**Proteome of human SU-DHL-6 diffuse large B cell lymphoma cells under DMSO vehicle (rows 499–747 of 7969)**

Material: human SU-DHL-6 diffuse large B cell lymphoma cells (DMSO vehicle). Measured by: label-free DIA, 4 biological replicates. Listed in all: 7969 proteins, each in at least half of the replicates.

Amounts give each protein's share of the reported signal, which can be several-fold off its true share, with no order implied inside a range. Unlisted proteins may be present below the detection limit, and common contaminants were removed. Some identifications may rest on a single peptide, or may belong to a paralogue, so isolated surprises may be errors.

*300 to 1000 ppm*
  Alanine--tRNA ligase, cytoplasmic (AARS1) [P49588]
  AP-2 complex subunit alpha-1 (AP2A1) [O95782]
  Complement C4-A (C4A/C4B) [P0C0L4]
  Calumenin (CALU) [O43852]
  F-actin-capping protein subunit beta (CAPZB) [P47756]
  Core-binding factor subunit beta (CBFB) [Q13951]
  MICOS complex subunit MIC19 (CHCHD3) [Q9NX63]
  Cytochrome c oxidase subunit 6C (COX6C) [P09669]
  Aspartate--tRNA ligase, cytoplasmic (DARS1) [P14868]
  Drebrin (DBN1) [Q16643]
  Protein DEK (DEK) [P35659]
  Death-inducer obliterator 1 (DIDO1) [Q9BTC0]
  DnaJ homolog subfamily C member 8 (DNAJC8) [O75937]
  Eukaryotic translation initiation factor 1A, Y-chromosomal (EIF1AY/EIF1AX) [O14602]
  Eukaryotic translation initiation factor 4B (EIF4B) [P23588]
  Eukaryotic translation initiation factor 4 gamma 1 (EIF4G1) [Q04637]
  Fc receptor-like A (FCRLA) [Q7L513]
  Fermitin family homolog 3 (FERMT3) [Q86UX7]
  RNA-binding protein FUS (FUS) [P35637]
  HLA class I histocompatibility antigen, A alpha chain (HLA-A) [P04439]
  HLA class II histocompatibility antigen, DR alpha chain (HLA-DRA) [P01903]
  Heterogeneous nuclear ribonucleoprotein A0 (HNRNPA0) [Q13151]
  Far upstream element-binding protein 2 (KHSRP/FUBP1/FUBP3) [Q92945]
  Lysosome-associated membrane glycoprotein 2 (LAMP2) [P13473]
  Lamin-B2 (LMNB2) [Q03252]
  Cytochrome c oxidase subunit 2 (MT-CO2) [P00403]
  Diphosphomevalonate decarboxylase (MVD) [P53602]
  NAD(P) transhydrogenase, mitochondrial (NNT) [Q13423]
  Serine/threonine-protein phosphatase PP1-beta catalytic subunit (PPP1CB/PPP1CA/PPP1CC) [P62140]
  Protein phosphatase 1 regulatory subunit 21 (PPP1R21) [Q6ZMI0]
  Serine/threonine-protein phosphatase 5 (PPP5C) [P53041]
  Ribose-phosphate pyrophosphokinase 1 (PRPS1) [P60891]
  Proteasome subunit beta type-4 (PSMB4) [P28070]
  Proteasome subunit beta type-7 (PSMB7) [Q99436]
  Proteasome subunit beta type-9 (PSMB9) [P28065]
  Replication factor C subunit 2 (RFC2) [P35250]
  RuvB-like 1 (RUVBL1) [Q9Y265]
  Serine--tRNA ligase, cytoplasmic (SARS1) [P49591]
  Septin-7 (SEPTIN7) [Q16181]
  Splicing factor 3B subunit 6 (SF3B6) [Q9Y3B4]
  Amino acid transporter heavy chain SLC3A2 (SLC3A2) [P08195]
  Structural maintenance of chromosomes protein 4 (SMC4) [Q9NTJ3]
  U5 small nuclear ribonucleoprotein 200 kDa helicase (SNRNP200) [O75643]
  Sorting nexin-3 (SNX3) [O60493]
  Serrate RNA effector molecule homolog (SRRT) [Q9BXP5]
  Serine/arginine-rich splicing factor 5 (SRSF5) [Q13243]
  Threonine--tRNA ligase 1, cytoplasmic (TARS1) [P26639]
  Transcription elongation factor A protein 1 (TCEA1) [P23193]
  Transmembrane emp24 domain-containing protein 10 (TMED10) [P49755]
  Uridine 5'-monophosphate synthase (UMPS) [P11172]
  Ubiquitin carboxyl-terminal hydrolase 16 (USP16) [Q9Y5T5]

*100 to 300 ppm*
  Complex I assembly factor ACAD9, mitochondrial (ACAD9) [Q9H845]
  Medium-chain specific acyl-CoA dehydrogenase, mitochondrial (ACADM) [P11310]
  Low molecular weight phosphotyrosine protein phosphatase (ACP1) [P24666]
  Alpha-centractin (ACTR1A/ACTR1B) [P61163]
  Actin-related protein 3 (ACTR3) [P61158]
  Activator of 90 kDa heat shock protein ATPase homolog 1 (AHSA1) [O95433]
  Apoptosis-inducing factor 1, mitochondrial (AIFM1) [O95831]
  Aldo-keto reductase family 1 member A1 (AKR1A1) [P14550]
  Succinate-semialdehyde dehydrogenase, mitochondrial (ALDH5A1) [P51649]
  4-trimethylaminobutyraldehyde dehydrogenase (ALDH9A1) [P49189]
  Annexin A7 (ANXA7) [P20073]
  AP-1 complex subunit beta-1 (AP1B1/AP2B1) [Q10567]
  AP-1 complex subunit gamma-1 (AP1G1) [O43747]
  Adipocyte plasma membrane-associated protein (APMAP) [Q9HDC9]
  Coatomer subunit delta (ARCN1) [P48444]
  ADP-ribosylation factor 4 (ARF4) [P18085]
  Rho GTPase-activating protein 25 (ARHGAP25) [P42331]
  ADP-ribosylation factor-like protein 8A (ARL8A/ARL8B) [Q96BM9]
  Actin-related protein 2/3 complex subunit 1B (ARPC1B) [O15143]
  Actin-related protein 2/3 complex subunit 3 (ARPC3) [O15145]
  Actin-related protein 2/3 complex subunit 4 (ARPC4) [P59998]
  Histone chaperone ASF1B (ASF1B/ASF1A) [Q9NVP2]
  ATPase family AAA domain-containing protein 3A (ATAD3A/ATAD3B) [Q9NVI7]
  ATP synthase F(0) complex subunit C2, mitochondrial (ATP5MC2/ATP5MC3/ATP5MC1) [Q06055]
  Beta-2-microglobulin (B2M) [P61769]
  BAG family molecular chaperone regulator 2 (BAG2) [O95816]
  Basigin (BSG) [P35613]
  Mitotic checkpoint protein BUB3 (BUB3) [O43684]
  Caprin-1 (CAPRIN1) [Q14444]
  Cysteine--tRNA ligase, cytoplasmic (CARS1) [P49589]
  Cell cycle and apoptosis regulator protein 2 (CCAR2) [Q8N163]
  Cyclin-D1-binding protein 1 (CCNDBP1) [O95273]
  Chromodomain-helicase-DNA-binding protein 4 (CHD4/CHD3/CHD5) [Q14839]
  Claudin domain-containing protein 1 (CLDND1) [Q9NY35]
  Cytosolic non-specific dipeptidase (CNDP2) [Q96KP4]
  Coatomer subunit beta (COPB1) [P53618]
  Cleavage and polyadenylation specificity factor subunit 6 (CPSF6) [Q16630]
  Cysteine-rich motor neuron 1 protein (CRIM1) [Q9NZV1]
  Cold shock domain-containing protein E1 (CSDE1) [O75534]
  CTP synthase 1 (CTPS1) [P17812]
  CYFIP-related Rac1 interactor B (CYRIB) [Q9NUQ9]
  dCTP pyrophosphatase 1 (DCTPP1) [Q9H773]
  Dolichyl-diphosphooligosaccharide--protein glycosyltransferase 48 kDa subunit (DDOST) [P39656]
  D-dopachrome decarboxylase (DDT/DDTL) [P30046]
  Dihydrofolate reductase (DHFR/DHFR2) [P00374]
  ATP-dependent RNA helicase DHX15 (DHX15) [O43143]
  Dihydrolipoyl dehydrogenase, mitochondrial (DLD) [P09622]
  Dihydropyrimidinase-related protein 2 (DPYSL2) [Q16555]
  Eukaryotic translation initiation factor 2 subunit 1 (EIF2S1) [P05198]
  Eukaryotic translation initiation factor 3 subunit B (EIF3B) [P55884]
  Eukaryotic translation initiation factor 3 subunit C (EIF3C/EIF3CL) [Q99613]
  Eukaryotic translation initiation factor 3 subunit D (EIF3D) [O15371]
  Eukaryotic translation initiation factor 3 subunit E (EIF3E) [P60228]
  Eukaryotic translation initiation factor 3 subunit G (EIF3G) [O75821]
  Eukaryotic translation initiation factor 6 (EIF6) [P56537]
  Zinc phosphodiesterase ELAC protein 2 (ELAC2) [Q9BQ52]
  Elongin-B (ELOB) [Q15370]
  Band 4.1-like protein 2 (EPB41L2) [O43491]
  Bifunctional glutamate/proline--tRNA ligase (EPRS1) [P07814]
  Endoplasmic reticulum-Golgi intermediate compartment protein 1 (ERGIC1) [Q969X5]
  Endoplasmic reticulum resident protein 29 (ERP29) [P30040]
  Electron transfer flavoprotein subunit alpha, mitochondrial (ETFA) [P13804]
  RNA-binding protein EWS (EWSR1) [Q01844]
  Junctional adhesion molecule A (F11R) [Q9Y624]
  FAS-associated factor 1 (FAF1) [Q9UNN5]
  Farnesyl pyrophosphate synthase (FDPS) [P14324]
  Peptidyl-prolyl cis-trans isomerase FKBP3 (FKBP3) [Q00688]
  Ferritin heavy chain (FTH1) [P02794]
  Ras GTPase-activating protein-binding protein 2 (G3BP2) [Q9UN86]
  Lactoylglutathione lyase (GLO1) [Q04760]
  Glutaminase kidney isoform, mitochondrial (GLS) [O94925]
  Glia maturation factor gamma (GMFG) [O60234]
  Guanine nucleotide-binding protein G(i) subunit alpha-2 (GNAI2/GNAI3/GNAI1/…) [P04899]
  Golgin subfamily A member 3 (GOLGA3) [Q08378]
  Glutathione S-transferase P (GSTP1) [P09211]
  General transcription factor II-I (GTF2I) [P78347]
  Hydroxyacyl-coenzyme A dehydrogenase, mitochondrial (HADH) [Q16836]
  Trifunctional enzyme subunit alpha, mitochondrial (HADHA) [P40939]
  Trifunctional enzyme subunit beta, mitochondrial (HADHB) [P55084]
  Histidine--tRNA ligase, cytoplasmic (HARS1) [P12081]
  Host cell factor 1 (HCFC1) [P51610]
  Protein deacetylase HDAC6 (HDAC6) [Q9UBN7]
  3-hydroxyisobutyryl-CoA hydrolase, mitochondrial (HIBCH) [Q6NVY1]
  Heterogeneous nuclear ribonucleoprotein H3 (HNRNPH3) [P31942]
  Heterogeneous nuclear ribonucleoprotein U-like protein 1 (HNRNPUL1) [Q9BUJ2]
  3-hydroxyacyl-CoA dehydrogenase type-2 (HSD17B10) [Q99714]
  Heat shock 70 kDa protein 6 (HSPA6/HSPA1A/HSPA1B/…) [P17066]
  Hypoxia up-regulated protein 1 (HYOU1) [Q9Y4L1]
  Zinc finger protein Helios (IKZF2) [Q9UKS7]
  MICOS complex subunit MIC60 (IMMT) [Q16891]
  Importin-4 (IPO4) [Q8TEX9]
  Ras GTPase-activating-like protein IQGAP1 (IQGAP1) [P46940]
  Ubiquitin-like protein ISG15 (ISG15) [P05161]
  Lysine--tRNA ligase (KARS1) [Q15046]
  Importin subunit alpha-1 (KPNA2) [P52292]
  Lysosome-associated membrane glycoprotein 1 (LAMP1) [P11279]
  LIM and SH3 domain protein 1 (LASP1) [Q14847]
  Leucine-rich repeat-containing protein 59 (LRRC59) [Q96AG4]
  Neprilysin (MME) [P08473]
  Metastasis-associated protein MTA2 (MTA2/MTA1/MTA3) [O94776]
  Myosin light chain 1/3, skeletal muscle isoform (MYL1) [P05976]
  Marginal zone B- and B1-cell-specific protein (MZB1) [Q8WU39]
  N-alpha-acetyltransferase 50 (NAA50) [Q9GZZ1]
  Asparagine--tRNA ligase, cytoplasmic (NARS1) [O43776]
  NADH dehydrogenase [ubiquinone] flavoprotein 2, mitochondrial (NDUFV2) [P19404]
  Nucleolar protein 56 (NOP56) [O00567]
  Nucleolar protein 58 (NOP58) [Q9Y2X3]
  Nuclear mitotic apparatus protein 1 (NUMA1) [Q14980]
  Nucleoporin NUP188 (NUP188) [Q5SRE5]
  Nuclear transport factor 2 (NUTF2) [P61970]
  Programmed cell death 6-interacting protein (PDCD6IP) [Q8WUM4]
  Protein disulfide-isomerase A4 (PDIA4) [P13667]
  ATP-dependent 6-phosphofructokinase, platelet type (PFKP) [Q01813]
  Phosphoinositide 3-kinase adapter protein 1 (PIK3AP1) [Q6ZUJ8]
  Pinin (PNN) [Q9H307]
  DNA-directed RNA polymerases I, II, and III subunit RPABC1 (POLR2E) [P19388]
  Inorganic pyrophosphatase (PPA1) [Q15181]
  Inorganic pyrophosphatase 2, mitochondrial (PPA2) [Q9H2U2]
  Peptidyl-prolyl cis-trans isomerase F, mitochondrial (PPIF) [P30405]
  Guanine nucleotide-exchange factor SEC12 (PREB) [Q9HCU5]
  Proteasome subunit beta type-2 (PSMB2) [P49721]
  Proteasome subunit beta type-3 (PSMB3) [P49720]
  Proteasome subunit beta type-5 (PSMB5) [P28074]
  Proteasome subunit beta type-6 (PSMB6) [P28072]
  Proteasome subunit beta type-8 (PSMB8) [P28062]
  26S proteasome regulatory subunit 4 (PSMC1) [P62191]
  26S proteasome regulatory subunit 7 (PSMC2) [P35998]
  26S proteasome regulatory subunit 6A (PSMC3) [P17980]
  26S proteasome regulatory subunit 6B (PSMC4) [P43686]
  26S proteasome regulatory subunit 10B (PSMC6) [P62333]
  26S proteasome non-ATPase regulatory subunit 11 (PSMD11) [O00231]
  26S proteasome non-ATPase regulatory subunit 3 (PSMD3) [O43242]
  26S proteasome non-ATPase regulatory subunit 7 (PSMD7) [P51665]
  26S proteasome non-ATPase regulatory subunit 9 (PSMD9) [O00233]
  Proteasome activator complex subunit 3 (PSME3) [P61289]
  Prostaglandin E synthase 3 (PTGES3) [Q15185]
  Ras-related protein Rab-14 (RAB14) [P61106]
  Ras-related protein Rab-1A (RAB1A/RAB1B) [P62820]
  Ras-related protein Rab-5C (RAB5C/RAB5A/RAB5B) [P51148]
  Ras-related protein Rab-8A (RAB8A/RAB1A/RAB8B/…) [P61006]
  Rab GTPase-activating protein 1 (RABGAP1) [Q9Y3P9]
  UV excision repair protein RAD23 homolog B (RAD23B/RAD23A) [P54727]
  mRNA export factor RAE1 (RAE1) [P78406]
  Ran GTPase-activating protein 1 (RANGAP1) [P46060]
  Ribosome production factor 1 (RPF1) [Q9H9Y2]
  Large ribosomal subunit protein eL37 (RPL37) [P61927]
  Large ribosomal subunit protein uL6 (RPL9) [P32969]
  Ubiquitin-ribosomal protein eS31 fusion protein (RPS27A) [P62979]
  SAP domain-containing ribonucleoprotein (SARNP) [P82979]
  Vesicle-trafficking protein SEC22b (SEC22B) [O75396]
  Protein transport protein Sec23B (SEC23B) [Q15437]
  Protein transport protein Sec61 subunit alpha isoform 1 (SEC61A1) [P61619]
  Translocation protein SEC62 (SEC62) [Q99442]
  Septin-9 (SEPTIN9) [Q9UHD8]
  Splicing factor 1 (SF1) [Q15637]
  Splicing factor 3A subunit 1 (SF3A1) [Q15459]
  Splicing factor 3A subunit 2 (SF3A2) [Q15428]
  Splicing factor 3A subunit 3 (SF3A3) [Q12874]
  Splicing factor 3B subunit 2 (SF3B2) [Q13435]
  Splicing factor 3B subunit 3 (SF3B3) [Q15393]
  S-phase kinase-associated protein 1 (SKP1) [P63208]
  Tricarboxylate transport protein, mitochondrial (SLC25A1) [P53007]
  Large neutral amino acids transporter small subunit 1 (SLC7A5) [Q01650]
  SRA stem-loop-interacting RNA-binding protein, mitochondrial (SLIRP) [Q9GZT3]
  Mothers against decapentaplegic homolog 2 (SMAD2) [Q15796]
  SWI/SNF complex subunit SMARCC2 (SMARCC2/SMARCC1) [Q8TAQ2]
  U5 small nuclear ribonucleoprotein 40 kDa protein (SNRNP40) [Q96DI7]
  U1 small nuclear ribonucleoprotein 70 kDa (SNRNP70) [P08621]
  Leukosialin (SPN) [P16150]
  Serine/arginine-rich splicing factor 10 (SRSF10) [O75494]
  Serine-threonine kinase receptor-associated protein (STRAP) [Q9Y3F4]
  Striatin-3 (STRN3) [Q13033]
  TBC1 domain family member 22A (TBC1D22A) [Q8WUA7]
  T-cell leukemia/lymphoma protein 1A (TCL1A) [P56279]
  Treacle protein (TCOF1) [Q13428]
  Translation machinery-associated protein 7 (TMA7) [Q9Y2S6]
  Transmembrane emp24 domain-containing protein 2 (TMED2) [Q15363]
  Thioredoxin-related transmembrane protein 1 (TMX1) [Q9H3N1]
  DNA topoisomerase 1 (TOP1) [P11387]
  DNA topoisomerase 2-alpha (TOP2A) [P11388]
  Telomerase RNA component interacting RNase (TRIR) [Q9BQ61]
  Tubulin--tyrosine ligase-like protein 12 (TTLL12) [Q14166]
  Terminal uridylyltransferase 4 (TUT4) [Q5TAX3]
  Thioredoxin domain-containing protein 17 (TXNDC17) [Q9BRA2]
  Splicing factor U2AF 35 kDa subunit (U2AF1) [Q01081]
  Ubiquitin-associated protein 2-like (UBAP2L) [Q14157]
  Ubiquitin-conjugating enzyme E2 D3 (UBE2D3) [P61077]
  E3 ubiquitin-protein ligase UHRF1 (UHRF1) [Q96T88]
  Cytochrome b-c1 complex subunit 1, mitochondrial (UQCRC1/PMPCB) [P31930]
  Cytochrome b-c1 complex subunit 2, mitochondrial (UQCRC2) [P22695]
  Small subunit processome component 20 homolog (UTP20) [O75691]
  Vasodilator-stimulated phosphoprotein (VASP) [P50552]
  Prefoldin subunit 3 (VBP1) [P61758]
  Non-selective voltage-gated ion channel VDAC3 (VDAC3) [Q9Y277]
  Serine/threonine-protein kinase VRK1 (VRK1) [Q99986]
  Tryptophan--tRNA ligase, cytoplasmic (WARS1) [P23381]
  Exportin-1 (XPO1) [O14980]
  Zinc finger CCCH-type antiviral protein 1 (ZC3HAV1) [Q7Z2W4]